**MALL MAL-like protein, Homo sapiens [Q13021]**

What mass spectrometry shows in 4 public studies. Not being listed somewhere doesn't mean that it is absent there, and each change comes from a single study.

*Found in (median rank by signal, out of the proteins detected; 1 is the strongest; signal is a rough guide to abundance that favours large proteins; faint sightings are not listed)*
hepatic stellate cells	no. 3000 of 6400 (1 study)
bile duct	no. 2500 of 4600 (1 study)
liver sinusoidal endothelial cells	no. 3400 of 6800 (1 study)

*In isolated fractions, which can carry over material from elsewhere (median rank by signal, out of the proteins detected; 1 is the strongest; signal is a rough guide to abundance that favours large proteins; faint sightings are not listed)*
lung, extracellular vesicles	no. 320 of 1800 (1 study)

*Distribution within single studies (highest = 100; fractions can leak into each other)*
hepatic stellate cells 100, liver sinusoidal endothelial cells 46

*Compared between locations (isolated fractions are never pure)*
whole adipose tissue vs stromal vascular fraction, in Homo sapiens: quantified only in Stromal vascular fraction (n=7)